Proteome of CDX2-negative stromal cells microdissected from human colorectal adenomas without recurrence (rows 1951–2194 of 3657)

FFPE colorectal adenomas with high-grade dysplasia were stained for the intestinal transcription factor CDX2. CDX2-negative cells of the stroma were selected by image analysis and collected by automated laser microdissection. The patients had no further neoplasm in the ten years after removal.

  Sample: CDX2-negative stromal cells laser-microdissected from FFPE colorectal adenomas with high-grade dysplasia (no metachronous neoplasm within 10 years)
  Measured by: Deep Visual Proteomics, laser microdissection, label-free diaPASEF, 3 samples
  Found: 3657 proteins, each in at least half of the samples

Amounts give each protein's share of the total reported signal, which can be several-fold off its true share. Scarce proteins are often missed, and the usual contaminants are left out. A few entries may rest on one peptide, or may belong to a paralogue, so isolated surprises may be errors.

1951. GNB1 (Guanine nucleotide-binding protein G(I)/G(S)/G(T) subunit beta-1)	65 ppm
1952. PDF (Peptide deformylase, mitochondrial)	65 ppm, found in 2 of 3
1953. PAFAH1B1 (Platelet-activating factor acetylhydrolase IB subunit beta)	65 ppm
1954. PPM1F (Protein phosphatase 1F)	65 ppm
1955. CCDC6 (Coiled-coil domain-containing protein 6)	65 ppm
1956. PLBD2 (Putative phospholipase B-like 2)	65 ppm
1957. TMF1 (TATA element modulatory factor)	65 ppm
1958. PRRC2C (Protein PRRC2C)	65 ppm
1959. OCIAD1 (OCIA domain-containing protein 1)	65 ppm
1960. PRKAG1 (5'-AMP-activated protein kinase subunit gamma-1)	65 ppm
1961. MIA2 (Melanoma inhibitory activity protein 2)	64 ppm
1962. ITGA5 (Integrin alpha-5)	64 ppm
1963. CASK (Peripheral plasma membrane protein CASK)	64 ppm
1964. CLPP (ATP-dependent Clp protease proteolytic subunit, mitochondrial)	64 ppm
1965. GATAD2B (Transcriptional repressor p66-beta)	64 ppm
1966. ARPC5L (Actin-related protein 2/3 complex subunit 5-like protein)	64 ppm
1967. GLIPR2 (Golgi-associated plant pathogenesis-related protein 1)	64 ppm
1968. VAPB (Vesicle-associated membrane protein-associated protein B/C)	64 ppm
1969. DMBT1 (Scavenger receptor cysteine-rich domain-containing protein DMBT1)	64 ppm
1970. B2M (Beta-2-microglobulin)	64 ppm
1971. SPR (Sepiapterin reductase)	64 ppm
1972. APOO (MICOS complex subunit MIC26)	64 ppm
1973. RABGGTA (Geranylgeranyl transferase type-2 subunit alpha)	64 ppm
1974. MYO18A (Unconventional myosin-XVIIIa)	64 ppm
1975. PPIH (Peptidyl-prolyl cis-trans isomerase H)	64 ppm
1976. TBC1D15 (TBC1 domain family member 15)	64 ppm
1977. HMGCL (Hydroxymethylglutaryl-CoA lyase, mitochondrial)	64 ppm
1978. FCER1G (High affinity immunoglobulin epsilon receptor subunit gamma)	64 ppm
1979. GRK2 (Beta-adrenergic receptor kinase 1)	64 ppm
1980. DPM1 (Dolichol-phosphate mannosyltransferase subunit 1)	64 ppm
1981. LSM2 (U6 snRNA-associated Sm-like protein LSm2)	64 ppm
1982. FAM98B (Protein FAM98B)	64 ppm
1983. ALDH4A1 (Delta-1-pyrroline-5-carboxylate dehydrogenase, mitochondrial)	64 ppm
1984. CPSF3 (Cleavage and polyadenylation specificity factor subunit 3)	64 ppm
1985. TLN2 (Talin-2)	64 ppm
1986. STRAP (Serine-threonine kinase receptor-associated protein)	64 ppm
1987. SLK (STE20-like serine/threonine-protein kinase)	64 ppm
1988. ENDOD1 (Endonuclease domain-containing 1 protein)	64 ppm
1989. ARHGAP4 (Rho GTPase-activating protein 4)	64 ppm
1990. PREX1 (Phosphatidylinositol 3,4,5-trisphosphate-dependent Rac exchanger 1 protein)	63 ppm
1991. STAT5B (Signal transducer and activator of transcription 5B)	63 ppm
1992. GALT (Galactose-1-phosphate uridylyltransferase)	63 ppm
1993. DNAJB1 (DnaJ homolog subfamily B member 1)	63 ppm
1994. ITIH1 (Inter-alpha-trypsin inhibitor heavy chain H1)	63 ppm
1995. NDUFA4 (Cytochrome c oxidase subunit NDUFA4)	63 ppm
1996. RIOX1 (Ribosomal oxygenase 1)	63 ppm
1997. HK3 (Hexokinase-3)	63 ppm
1998. ABCE1 (ATP-binding cassette sub-family E member 1)	63 ppm
1999. DOCK8 (Dedicator of cytokinesis protein 8)	63 ppm
2000. CCT6B (T-complex protein 1 subunit zeta-2)	63 ppm
2001. MTREX (Exosome RNA helicase MTR4)	63 ppm
2002. WNK1 (Serine/threonine-protein kinase WNK1)	63 ppm
2003. RAB2B (Ras-related protein Rab-2B)	63 ppm
2004. PCCA (Propionyl-CoA carboxylase alpha chain, mitochondrial)	63 ppm
2005. SYTL1 (Synaptotagmin-like protein 1)	63 ppm
2006. AP3B1 (AP-3 complex subunit beta-1)	63 ppm
2007. ARHGAP25 (Rho GTPase-activating protein 25)	63 ppm
2008. RFT1 (Man(5)GlcNAc(2)-PP-dolichol translocation protein RFT1)	63 ppm
2009. CCDC9 (Coiled-coil domain-containing protein 9)	62 ppm
2010. MRPL37 (Large ribosomal subunit protein mL37)	62 ppm
2011. VWA1 (von Willebrand factor A domain-containing protein 1)	62 ppm
2012. RHOT2 (Mitochondrial Rho GTPase 2)	62 ppm
2013. GIT2 (ARF GTPase-activating protein GIT2)	62 ppm
2014. SMARCD2 (SWI/SNF-related matrix-associated actin-dependent regulator of chromatin subfamily D member 2)	62 ppm
2015. UBA3 (NEDD8-activating enzyme E1 catalytic subunit)	62 ppm
2016. ASRGL1 (Isoaspartyl peptidase/L-asparaginase)	62 ppm
2017. PTGFRN (Prostaglandin F2 receptor negative regulator)	62 ppm
2018. PLOD3 (Multifunctional procollagen lysine hydroxylase and glycosyltransferase LH3)	62 ppm
2019. LAMTOR3 (Ragulator complex protein LAMTOR3)	62 ppm
2020. MRPS27 (Small ribosomal subunit protein mS27)	62 ppm
2021. RAB32 (Ras-related protein Rab-32)	62 ppm
2022. TBXAS1 (Thromboxane-A synthase)	62 ppm
2023. DDX27 (Probable ATP-dependent RNA helicase DDX27)	62 ppm
2024. SSR3 (Translocon-associated protein subunit gamma)	62 ppm
2025. TMEM119 (Transmembrane protein 119)	62 ppm
2026. SELENOH (Selenoprotein H)	62 ppm
2027. MAP4K3 (Mitogen-activated protein kinase kinase kinase kinase 3)	62 ppm
2028. TOMM6 (Mitochondrial import receptor subunit TOM6 homolog)	62 ppm
2029. TMEM126A (Transmembrane protein 126A)	62 ppm
2030. OGT (UDP-N-acetylglucosamine--peptide N-acetylglucosaminyltransferase 110 kDa subunit)	62 ppm
2031. NUP160 (Nuclear pore complex protein Nup160)	62 ppm
2032. WASH3P (Putative WAS protein family homolog 3)	62 ppm
2033. PDCD11 (Protein RRP5 homolog)	62 ppm
2034. NAA15 (N-alpha-acetyltransferase 15, NatA auxiliary subunit)	62 ppm
2035. COPE (Coatomer subunit epsilon)	62 ppm
2036. FERMT2 (Fermitin family homolog 2)	62 ppm
2037. NTPCR (Chromosome 1 open reading frame 57, isoform CRA_a)	62 ppm
2038. TTC38 (Tetratricopeptide repeat protein 38)	62 ppm
2039. CLCA1 (Calcium-activated chloride channel regulator 1)	62 ppm
2040. IGHV3-7 (Immunoglobulin heavy variable 3-7)	62 ppm
2041. NUP35 (Nucleoporin NUP35)	61 ppm
2042. SPTY2D1 (Protein SPT2 homolog)	61 ppm
2043. DBI (Acyl-CoA-binding protein)	61 ppm
2044. SWAP70 (Switch-associated protein 70)	61 ppm
2045. RAD50 (DNA repair protein RAD50)	61 ppm
2046. DDX18 (ATP-dependent RNA helicase DDX18)	61 ppm
2047. DERPC (Decreased expression in renal and prostate cancer protein)	61 ppm
2048. POLR1C (DNA-directed RNA polymerases I and III subunit RPAC1)	61 ppm
2049. ATL3 (Atlastin-3)	61 ppm
2050. PSME3 (Proteasome activator complex subunit 1)	61 ppm
2051. PBXIP1 (Pre-B-cell leukemia transcription factor-interacting protein 1)	61 ppm
2052. POLDIP3 (Polymerase delta-interacting protein 3)	61 ppm
2053. CDIPT (CDP-diacylglycerol--inositol 3-phosphatidyltransferase)	61 ppm
2054. BACC1 (BPTF-associated chromatin complex component 1)	61 ppm
2055. PRKCD (Protein kinase C delta type)	61 ppm
2056. RAB8A (Ras-related protein Rab-8A)	61 ppm
2057. COMT (Catechol O-methyltransferase)	61 ppm
2058. SCPEP1 (Retinoid-inducible serine carboxypeptidase)	61 ppm
2059. ABR (Active breakpoint cluster region-related protein)	61 ppm
2060. ALDH3B1 (Aldehyde dehydrogenase family 3 member B1)	61 ppm
2061. SCRN1 (Secernin-1)	61 ppm
2062. MT-ND5 (NADH-ubiquinone oxidoreductase chain 5)	61 ppm
2063. ARF5 (ADP-ribosylation factor 5)	61 ppm
2064. SH3BP1 (SH3 domain-binding protein 1)	61 ppm
2065. SART1 (U4/U6.U5 tri-snRNP-associated protein 1)	61 ppm
2066. COL15A1 (Collagen alpha-1(XV) chain)	61 ppm
2067. SUPT6H (Transcription elongation factor SPT6)	60 ppm
2068. CD2AP (CD2-associated protein)	60 ppm
2069. AOC1 (Diamine oxidase [copper-containing])	60 ppm
2070. CCDC22 (Coiled-coil domain-containing protein 22)	60 ppm
2071. NOL11 (Nucleolar protein 11)	60 ppm
2072. UROD (Uroporphyrinogen decarboxylase)	60 ppm
2073. CDK1 (Cyclin-dependent kinase 1)	60 ppm
2074. DCPS (m7GpppX diphosphatase)	60 ppm
2075. FKBP10 (Peptidyl-prolyl cis-trans isomerase FKBP10)	60 ppm
2076. POLR2E (DNA-directed RNA polymerases I, II, and III subunit RPABC1)	60 ppm
2077. VPS4A (Vacuolar protein sorting-associated protein 4A)	60 ppm
2078. CEP250 (Centrosome-associated protein CEP250)	60 ppm
2079. GNA11 (Guanine nucleotide-binding protein subunit alpha-11)	60 ppm
2080. FLII (Protein flightless-1 homolog)	60 ppm
2081. FERMT1 (Fermitin family homolog 1)	60 ppm
2082. GIMAP5 (GTPase IMAP family member 5)	60 ppm
2083. SRP54 (Signal recognition particle subunit SRP54)	60 ppm
2084. MCM7 (DNA replication licensing factor MCM7)	60 ppm
2085. MYO1E (Unconventional myosin-Ie)	60 ppm
2086. MMP8 (Neutrophil collagenase)	60 ppm
2087. LSS (Lanosterol synthase)	60 ppm
2088. TRIM21 (E3 ubiquitin-protein ligase TRIM21)	60 ppm
2089. TIMM44 (Mitochondrial import inner membrane translocase subunit TIM44)	60 ppm
2090. DR1 (Protein Dr1)	60 ppm
2091. NMT1 (Glycylpeptide N-tetradecanoyltransferase 1)	60 ppm
2092. PARP14 (Protein mono-ADP-ribosyltransferase PARP14)	60 ppm
2093. PIK3CD (Phosphatidylinositol 4,5-bisphosphate 3-kinase catalytic subunit delta isoform)	60 ppm
2094. PITHD1 (PITH domain-containing protein 1)	60 ppm
2095. SULT1B1 (Sulfotransferase 1B1)	60 ppm
2096. RABEP2 (Rab GTPase-binding effector protein 2)	60 ppm
2097. MIX23 (Protein MIX23)	60 ppm
2098. DIS3 (Exosome complex exonuclease RRP44)	59 ppm
2099. NDUFB5 (NADH dehydrogenase [ubiquinone] 1 beta subcomplex subunit 5, mitochondrial)	59 ppm
2100. ALG1 (Chitobiosyldiphosphodolichol beta-mannosyltransferase)	59 ppm
2101. FAM3C (Protein FAM3C)	59 ppm
2102. COPG2 (Coatomer subunit gamma-2)	59 ppm
2103. DDI2 (Protein DDI1 homolog 2)	59 ppm
2104. IDE (Insulin-degrading enzyme)	59 ppm
2105. TBCC (Tubulin-specific chaperone C)	59 ppm
2106. PLAA (Phospholipase A-2-activating protein)	59 ppm
2107. FBXO38 (F-box only protein 38)	59 ppm
2108. KRR1 (KRR1 small subunit processome component homolog)	59 ppm
2109. CLNS1A (Methylosome subunit pICln)	59 ppm
2110. CUTC (Copper homeostasis protein cutC homolog)	59 ppm
2111. FIP1L1 (Pre-mRNA 3'-end-processing factor FIP1)	59 ppm
2112. LOXL1 (Lysyl oxidase homolog 1)	59 ppm
2113. EIF2B4 (Translation initiation factor eIF2B subunit delta)	59 ppm
2114. DEF6 (Differentially expressed in FDCP 6 homolog)	59 ppm
2115. HMOX1 (Heme oxygenase 1)	59 ppm
2116. AACS (Acetoacetyl-CoA synthetase)	59 ppm
2117. GRIPAP1 (GRIP1-associated protein 1)	59 ppm
2118. SMTN (Smoothelin)	59 ppm
2119. HEBP2 (Heme-binding protein 2)	59 ppm
2120. EMD (Emerin)	59 ppm
2121. GOLGB1 (Golgin subfamily B member 1)	59 ppm
2122. PRKCA (Protein kinase C alpha type)	59 ppm
2123. EBNA1BP2 (EBNA1 binding protein 2)	59 ppm
2124. ALDH1A3 (Retinaldehyde dehydrogenase 3)	59 ppm
2125. ETFDH (Electron transfer flavoprotein-ubiquinone oxidoreductase, mitochondrial)	59 ppm
2126. ATP6V1F (V-type proton ATPase subunit F)	59 ppm
2127. MRPL22 (Large ribosomal subunit protein uL22m)	59 ppm
2128. OXCT1 (Succinyl-CoA:3-ketoacid coenzyme A transferase 1, mitochondrial)	59 ppm
2129. CHCHD2 (Coiled-coil-helix-coiled-coil-helix domain-containing protein 2)	59 ppm
2130. CRIP2 (Cysteine-rich protein 2)	59 ppm
2131. LCP2 (Lymphocyte cytosolic protein 2)	58 ppm
2132. TGFB1I1 (Transforming growth factor beta-1-induced transcript 1 protein)	58 ppm
2133. INF2 (Inverted formin-2)	58 ppm
2134. PTGR1 (Prostaglandin reductase 1)	58 ppm
2135. IRF4 (Interferon regulatory factor 4)	58 ppm
2136. ITPR3 (Inositol 1,4,5-trisphosphate-gated calcium channel ITPR3)	58 ppm, found in 2 of 3
2137. ATOX1 (Copper transport protein ATOX1)	58 ppm
2138. ADK (Adenosine kinase)	58 ppm
2139. COL5A1 (Collagen alpha-1(V) chain)	58 ppm
2140. RBPJ (Recombining binding protein suppressor of hairless)	58 ppm
2141. ABHD10 (Palmitoyl-protein thioesterase ABHD10, mitochondrial)	58 ppm
2142. MRPL24 (Large ribosomal subunit protein uL24m)	58 ppm
2143. ERLEC1 (Endoplasmic reticulum lectin 1)	58 ppm
2144. DBR1 (Lariat debranching enzyme)	58 ppm
2145. BORCS6 (BLOC-1-related complex subunit 6)	58 ppm
2146. HS1BP3 (HCLS1-binding protein 3)	58 ppm
2147. ELOB (Elongin-B)	58 ppm
2148. CBR4 (3-oxoacyl-[acyl-carrier-protein] reductase)	58 ppm
2149. MAP1B (Microtubule-associated protein 1B)	58 ppm
2150. WRNIP1 (ATPase WRNIP1)	58 ppm
2151. DNAJC8 (DnaJ homolog subfamily C member 8)	58 ppm
2152. ACSS1 (Acetyl-coenzyme A synthetase 2-like, mitochondrial)	58 ppm
2153. NAE1 (NEDD8-activating enzyme E1 regulatory subunit)	58 ppm
2154. CLPTM1L (Lipid scramblase CLPTM1L)	58 ppm
2155. SLFN5 (Schlafen family member 5)	58 ppm
2156. ECM1 (Extracellular matrix protein 1)	58 ppm
2157. SRP72 (Signal recognition particle subunit SRP72)	58 ppm
2158. PPAT (Amidophosphoribosyltransferase)	58 ppm
2159. HLA-F (HLA class I histocompatibility antigen, alpha chain F)	58 ppm
2160. PDIA5 (Protein disulfide-isomerase A5)	58 ppm
2161. ZC3H15 (Zinc finger CCCH domain-containing protein 15)	58 ppm
2162. LIMS1 (LIM and senescent cell antigen-like-containing domain protein 1)	58 ppm
2163. PRRC1 (Protein PRRC1)	58 ppm
2164. VPS26B (Vacuolar protein sorting-associated protein 26B)	58 ppm
2165. APOL2 (Apolipoprotein L2)	58 ppm
2166. ARAF (Serine/threonine-protein kinase A-Raf)	58 ppm
2167. GPX4 (Phospholipid hydroperoxide glutathione peroxidase GPX4)	57 ppm
2168. MTAP (S-methyl-5'-thioadenosine phosphorylase)	57 ppm
2169. FHL1 (Four and a half LIM domains protein 1)	57 ppm
2170. NDUFS4 (NADH dehydrogenase [ubiquinone] iron-sulfur protein 4, mitochondrial)	57 ppm
2171. KANK2 (KN motif and ankyrin repeat domain-containing protein 2)	57 ppm
2172. ACTR1A (Alpha-centractin)	57 ppm
2173. UFD1 (Ubiquitin recognition factor in ER-associated degradation protein 1)	57 ppm
2174. RTCA (RNA 3'-terminal phosphate cyclase)	57 ppm
2175. TWF2 (Twinfilin-2)	57 ppm
2176. FAHD2A (Oxaloacetate tautomerase FAHD2A, mitochondrial)	57 ppm
2177. GLG1 (Golgi apparatus protein 1)	57 ppm
2178. GTF2F2 (General transcription factor IIF subunit 2)	57 ppm
2179. POLR2A (DNA-directed RNA polymerase II subunit RPB1)	57 ppm
2180. GNG2 (Guanine nucleotide-binding protein G(I)/G(S)/G(O) subunit gamma-2)	57 ppm
2181. CNOT1 (CCR4-NOT transcription complex subunit 1)	57 ppm
2182. NEO1 (Neogenin)	57 ppm
2183. PSMD6 (26S proteasome non-ATPase regulatory subunit 6)	57 ppm
2184. PNN (Pinin)	57 ppm
2185. PNPLA6 (Patatin-like phospholipase domain-containing protein 6)	57 ppm
2186. NCF2 (Neutrophil cytosol factor 2)	57 ppm
2187. PADI2 (Protein-arginine deiminase type-2)	57 ppm
2188. RAB43 (Ras-related protein Rab-43)	57 ppm
2189. HMGB3 (High mobility group protein B3)	57 ppm
2190. ITIH4 (Inter-alpha-trypsin inhibitor heavy chain H4)	57 ppm
2191. AGPAT5 (1-acyl-sn-glycerol-3-phosphate acyltransferase epsilon)	57 ppm
2192. ELF1 (ETS-related transcription factor Elf-1)	57 ppm
2193. PLEKHO2 (Pleckstrin homology domain-containing family O member 2)	57 ppm
2194. FTSJ3 (pre-rRNA 2'-O-ribose RNA methyltransferase FTSJ3)	57 ppm